Endogenous peptides in human newly diagnosed glioblastoma 5-ALA-negative periphery surgical aspirate fluid (<10 kDa fraction)

This pool comes from ultrasonic aspirator (CUSA) fluid collected at the non-fluorescent (5-ALA negative) periphery of newly diagnosed glioblastomas, the tissue beyond the visibly fluorescent tumor that marks the resection margin. The sub-10 kDa filtrate was analysed intact, so the proteins listed are the sources of endogenous peptides and small fragments.

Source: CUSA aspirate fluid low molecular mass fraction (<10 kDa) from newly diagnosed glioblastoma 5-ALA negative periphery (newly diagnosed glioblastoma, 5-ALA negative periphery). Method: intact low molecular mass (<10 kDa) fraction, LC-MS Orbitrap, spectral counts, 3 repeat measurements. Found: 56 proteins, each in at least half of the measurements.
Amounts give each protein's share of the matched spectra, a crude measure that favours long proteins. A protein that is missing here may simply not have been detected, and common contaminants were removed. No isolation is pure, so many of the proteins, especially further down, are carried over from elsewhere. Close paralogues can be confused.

| gene | share (ppm) |
| --- | --- |
| HBB | 280000 |
| HBA1 | 90000 |
| MBP | 84000 |
| GFAP | 81000 |
| H1-4 | 67000 |
| FGA | 46000 |
| TUBA1A | 31000 |
| TMSB4X | 28000 |
| MARCKS | 26000 |
| VIM | 24000 |
| ACTB | 24000 |
| TUBB | 17000 |
| NRGN | 14000 |
| GAPDH | 12000 |
| HMGN2 | 9700 |
| DPYSL2 | 9600 |
| H1-5 | 8900 |
| SPTA1 | 8300 |
| GYPA | 8300 |
| APOA1 | 6500 |
| AQP4 | 5800 |
| H1-2 | 5200 |
| SLC2A1 | 5100 |
| STMN1 | 4500 |
| MAPT | 3900 |
| ANK1 | 3900 |
| SYN1 | 3300 |
| TTR | 3300 |
| BLVRB | 3300 |
| SLC4A1 | 3300 |
| MIF | 3300 |
| SPP1 | 3200 |
| NEFM | 3200 |
| MAP4 | 3200 |
| C3 | 3200 |
| ANXA1 | 3200 |
| SLC1A3 | 2700 |
| TMSB10 | 2600 |
| RPL19 | 2600 |
| GLUL | 2600 |
| HNRNPA2B1 | 2600 |
| GAP43 | 2600 |
| ACTG1 | 2500 |
| H2BC26 | 2500 |
| APOC3 | 2500 |
| ALB | 2500 |
| TUBB2A | 1900 |
| H1-0 | 1900 |
| HNRNPU | 1900 |
| CD44 | 1900 |
| PARK7 | 1900 |
| RPS17 | 1900 |
| GYPC | 1900 |
| RPL29 | 1900 |
| CD99 | 1900 |
| F2 | 1900 |

Myelin basic protein fragments rank third, just below the two hemoglobin chains, and neuronal proteins such as neurogranin, tau, synapsin-1 and neurofilament medium chain are detected, which fits aspirate drawn largely from surrounding brain parenchyma. Red-cell proteins (hemoglobins, glycophorin A, erythrocytic spectrin, band 3) indicate the blood content typical of surgical aspirate. Values are each precursor's share of the peptide spectra, not amounts, and the three replicates are repeat LC-MS runs of one pool from four patients.